**Homo sapiens ATG4A (Cysteine protease ATG4A)**

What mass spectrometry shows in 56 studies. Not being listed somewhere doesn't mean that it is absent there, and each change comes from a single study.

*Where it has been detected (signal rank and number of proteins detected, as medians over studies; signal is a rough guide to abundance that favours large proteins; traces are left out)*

- blood — rank 410 of 3400 (1 study)
- reticulocytes — rank 650 of 1200 (1 study)
- bone marrow reticulocytes — rank 1100 of 1700 (1 study)
- NCI-H660 cells — rank 2900 of 9500 (1 study)
- imBMEP-A cells — rank 1900 of 3500 (1 study)
- T47D cells — rank 2400 of 5600 (1 study)
- LNCaP cells — rank 3100 of 8800 (1 study)
- germinal vesicle oocytes — rank 2700 of 6000 (1 study)
- umbilical vein endothelial cells — rank 2900 of 6500 (1 study)
- glioma stem cells — rank 2700 of 5300 (2 studies, 1800 to 3500)
- skeletal muscle — rank 2700 of 5100 (1 study)
- SK-BR-3 cells — rank 2800 of 5600 (1 study)
- PC-3 cells — rank 3700 of 9000 (1 study)
- MM.1S cells — rank 4000 of 8300 (1 study)
- myocardium — rank 3700 of 6000 (1 study)
- 2-cell embryo — rank 3700 of 6100 (1 study)
- MDA-MB-231-LM2 cells — rank 3600 of 5600 (1 study)
- MCF10A cells — rank 3600 of 5600 (1 study)
- NCI-H929 cells — rank 4800 of 8500 (1 study)
- BT-474 cells — rank 4500 of 7700 (2 studies, 2300 to 6800)
- PANC-1 cells — rank 4700 of 8200 (2 studies, 4100 to 5300)
- lymphoma cell lines — rank 5000 of 9100 (1 study)
- K562 cells — rank 4600 of 7600 (6 studies, 3200 to 5700)
- MDA-MB-468 cells — rank 4900 of 8200 (2 studies, 2700 to 7100)
- EA.hy926 cells — rank 4800 of 7900 (2 studies, 3600 to 5900)
- jejunal enterocytes — rank 4300 of 6200 (1 study)
- endothelial colony forming cells — rank 5000 of 8300 (1 study)
- skin organoid epidermis — rank 4600 of 7100 (1 study)
- kidney endothelial cells — rank 5100 of 8500 (1 study)
- jejunal mucosa — rank 4500 of 6400 (1 study)
- lung endothelial cells — rank 5200 of 8500 (1 study)
- HEK293T cells — rank 5300 of 8900 (4 studies, 4300 to 6800)
- brain endothelial cells — rank 5200 of 8500 (1 study)
- cardiac endothelial cells — rank 5200 of 8400 (1 study)
- JJN-3 cells — rank 5300 of 8400 (1 study)
- urothelial cells — rank 5000 of 7500 (1 study)
- HEK293 cells — rank 5800 of 9900 (2 studies, 4100 to 7500)
- urothelial cells (Homo sapiens with BK polyomavirus) — rank 5100 of 7500 (1 study)
- blood outgrowth endothelial cells — rank 5400 of 8300 (1 study)
- aortic endothelial cells — rank 5800 of 8600 (1 study)

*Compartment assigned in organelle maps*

- cytosol — NCI-H1568 cells, NCI-H1975 cells, NCI-H2009 cells, NCI-H727 cells, HEK293 cells
- cytosol, including cytoskeleton — MCF7 cells, U251 cells

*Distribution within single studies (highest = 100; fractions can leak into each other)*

- HCC1187 cells 100, SK-BR-3 cells 89, HCC1954 cells 88, BT-549 cells 81, down to HCC1569 cells 44
- BT-20 cells 100, HCC1419 cells 74, HCC38 cells 69, MCF7 cells 50, down to CAL-51 cells 29
- Kasumi-10 cells 100, KARPAS-45 cells 83, TALL-104 cells 75, A3 cells 74, down to MOLT-14 cells 30
- bone marrow reticulocytes 100, reticulocytes 99, red blood cells 17

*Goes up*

- embryoid body differentiation vs undifferentiated stem cells, in embryoid bodies differentiated from human HS980 embryonic stem cells vs human HS980 embryonic stem cells: 1.6× (n=3)
- orthochromatic stage vs polychromatophilic stage, in FACS-sorted erythroid cells from in vitro differentiation of human CD34+ hematopoietic stem and progenitor cells: 1.8× (n=4)
- 14 days on 2D polystyrene vs day 0, in CD34-positive hematopoietic stem cells from mobilized peripheral blood of healthy donors, expanded in vitro: 3.7× (n=4)
- 14 days on 3D PDMS scaffolds vs day 0, in CD34-positive hematopoietic stem cells from mobilized peripheral blood of healthy donors, expanded in vitro: 3.5× (n=4)
- day 7 vs day 0 of differentiation, in human imBMEP-A immortalized bone marrow erythroid progenitor cells: 2.3× (n=8)
- Inflachromene (5 days) vs untreated, in proliferative early-passage human IMR90 lung fibroblasts: 2.3× (n=3)
- ATG12 knockout vs wild type, in day-12 induced neurons derived from human H9 embryonic stem cells: 2× (n=3)
- day 17 of differentiation vs day 0, in human induced pluripotent stem cells differentiated into keratinocytes in culture: quantified only in Day 17 (n=5)
- ATP6V1E1 knockdown vs non-targeting control, in lysosomes isolated by Lyso-IP from human K562 CRISPRi cells (total lysosomal extract): 3.2× (n=3)
- imatinib-resistant ImR vs parental K562, both drug-free, in human K562 chronic myeloid leukemia cells and their imatinib-resistant derivative ImR: 3.5× (n=4)
- long-term estrogen-deprived (LTED) cells in their own estrogen-free medium vs parental cells in normal medium, in human MCF7 breast cancer cells: 1.6× (n=3)
- palbociclib (7 days) vs DMSO, in serum-containing medium, in human MDA-MB-231 breast cancer cells: 1.3× (n=2)
- ZNF217 knockout vs wild type, in human RC-K8 lymphoma cell clones: 1.4× (n=4)
- day 8 vs day 0 of neuronal induction, 2D culture, in human ReNcell neural stem cells differentiated into neurons: 1.4× (n=2)
- day 18 vs day 0 of neuronal induction, 2D culture, in human ReNcell neural stem cells differentiated into neurons: 1.7× (n=2)
- 10 µM TBBPS vs DMSO (4 days), in in vitro differentiated human SGBS adipocytes: 1.5× (n=4)
- reconditioning with whole blood vs decellularized, in tissue-engineered human veins: 2.2× (n=15)

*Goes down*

- iPSC 201B7 vs parental dermal fibroblasts, in human induced pluripotent stem cells 201B7 vs human dermal fibroblasts HDF1388 in culture: 2.1× (n=3)
- erythrocytes vs circulating reticulocytes, in human erythrocytes isolated from peripheral blood vs human circulating reticulocytes isolated from peripheral blood: 4.3× (n=4)
- 10 µM TCBPA vs DMSO (8 days), in in vitro differentiated human SGBS adipocytes: 1.5× (n=4)

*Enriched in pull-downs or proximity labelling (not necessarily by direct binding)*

- FLAG-GABARAPL1 pull-down vs control, in anti-FLAG pull-downs from human HEK293T cells: quantified only in GABARAPL1 WT (n=2)